Sex differences in tear fluid proteins of aged C57BL/6 mice

Tear fluid from aged female C57BL/6 mice, aged 63 to 78 weeks, was compared with that of aged males, aged 52 to 87 weeks, each sample coming from a single animal. Proteins were quantified by data-independent acquisition mass spectrometry. Sex differences in mouse tears stem largely from the androgen-dependent, sexually dimorphic lacrimal gland.

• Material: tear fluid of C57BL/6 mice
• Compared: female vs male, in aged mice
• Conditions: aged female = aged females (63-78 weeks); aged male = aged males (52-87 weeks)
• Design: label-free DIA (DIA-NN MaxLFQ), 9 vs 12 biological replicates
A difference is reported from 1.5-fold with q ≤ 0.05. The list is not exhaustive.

Of 1350 proteins tested, 54 were higher and 26 lower in “aged female” than in “aged male”.

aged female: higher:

| Gene | Factor |
| --- | --- |
| Obp1b | 62× |
| Pnliprp1 | 11× |
| A2ml1 | 7.7× |
| Gal | 5.7× |
| Mucl2 | 5.3× |
| Ighm | 5.1× |
| Ifi30 | 4.7× |
| Sdc4 | 4.4× |
| Furin | 4× |
| Ctsb | 3.9× |
| Mia | 3.9× |
| Egfr | 3.6× |
| Hp | 3.3× |
| Lrp2 | 3.2× |
| Pam | 3× |
| Fam3d | 2.9× |
| Erp44 | 2.9× |
| Dynlrb1 | 2.7× |
| Smpdl3a | 2.6× |
| Pxdn | 2.6× |
| Col7a1 | 2.6× |
| Dnase1 | 2.6× |
| Timp2 | 2.6× |
| Manf | 2.5× |
| Proc | 2.5× |
| Mansc1 | 2.5× |
| Hspa13 | 2.4× |
| Fabp5 | 2.4× |
| Npc2 | 2.4× |
| P4hb | 2.4× |
| Rhob | 2.4× |
| Ganab | 2.3× |
| Gp2 | 2.2× |
| Glg1 | 2.2× |
| Erp29 | 2.2× |
| Mogs | 2.2× |
| Mydgf | 2.1× |
| Anpep | 2.1× |
| Pip | 2.1× |
| Il1rap | 2.1× |
| Pdia3 | 2.1× |
| Cpd | 2× |
| Txndc5 | 1.9× |
| Hyou1 | 1.9× |
| Galnt7 | 1.9× |
| B4galt1 | 1.9× |
| Gba1 | 1.9× |
| Clu | 1.9× |
| Mfge8 | 1.9× |
| Ctsz | 1.9× |
| Dag1 | 1.9× |
| Hspa5 | 1.7× |
| Calr | 1.6× |
| Atp6ap1 | 1.5× |

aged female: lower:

| Gene name | Factor |
| --- | --- |
| Leg1 | 19× |
| Mup4 | 5.6× |
| Wfdc12 | 5.3× |
| B2m | 3.8× |
| Gstm5 | 3.7× |
| Msln | 3.2× |
| Mup20 | 2.9× |
| Lgalsl | 2.5× |
| Hexb | 2.4× |
| P01878 | 2.4× |
| Jchain | 2.3× |
| Mug1 | 2× |
| Prss8 | 1.8× |
| Trip10 | 1.7× |
| Psmd14 | 1.7× |
| Psma7 | 1.7× |
| Psmb8 | 1.6× |
| Psmb4 | 1.6× |
| Psmb5 | 1.6× |
| S100a6 | 1.6× |
| S100a14 | 1.5× |
| Alad | 1.5× |

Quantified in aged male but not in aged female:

| Symbol | Replicates detected |
| --- | --- |
| Esp1 | 12/12 |
| Pgf | 10/12 |
| St6galnac2 | 11/12 |
| A4gnt | 10/12 |

Odorant-binding protein 1b remains strongly female-enriched, and several secretory-pathway proteins are higher in females, including furin, peptidyl-glycine alpha-amidating monooxygenase, BiP, ERp44 and MANF. Leg1, Mup4 and Wfdc12 stay higher in males, and ESP1 was not detected in females. Several proteasome subunits are modestly lower in females.